Sus scrofa CTBP1, C-terminal binding protein 1 [A0A287AM09]

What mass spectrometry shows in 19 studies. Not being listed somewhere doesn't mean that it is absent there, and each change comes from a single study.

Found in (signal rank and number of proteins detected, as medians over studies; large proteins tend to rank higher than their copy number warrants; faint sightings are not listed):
- cerebral cortex	rank 600 of 4600 (1 study)
- endometrium	rank 990 of 5100 (1 study)
- caudate nucleus	rank 990 of 5100 (1 study)
- lung	rank 910 of 4200 (2 studies, 720 to 1100)
- granulosa cells	rank 800 of 3100 (1 study)
- airway leukocytes	rank 700 of 2400 (1 study)
- jejunum	rank 880 of 3500 (1 study)
- pancreas	rank 1300 of 6500 (2 studies, 770 to 1800)
- pituitary gland	rank 1400 of 6400 (1 study)
- longissimus dorsi muscle	rank 1300 of 5100 (1 study)
- kidney	rank 1200 of 3300 (1 study)
- breast	rank 1000 of 2200 (1 study)
- liver	rank 1700 of 5600 (1 study)
- lung lower lobe	rank 1300 of 3200 (1 study)
- lung upper lobe	rank 1300 of 2900 (1 study)
- jejunum	rank 910 of 1300 (1 study)
- pancreatic ductal organoids	rank 2300 of 8300 (1 study)
- lung	rank 1900 of 4600 (1 study)
- artery	rank 1300 of 2100 (1 study)
- anterior pituitary cells	rank 2300 of 6400 (1 study)
- proximal colon	rank 1800 of 3500 (1 study)
- skeletal muscle	rank 1700 of 3000 (1 study)

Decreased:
- 6 months vs 0 months old, large-body Lijiang pigs, in longissimus dorsi muscle of large-body Lijiang pigs: 1.6× (n=3)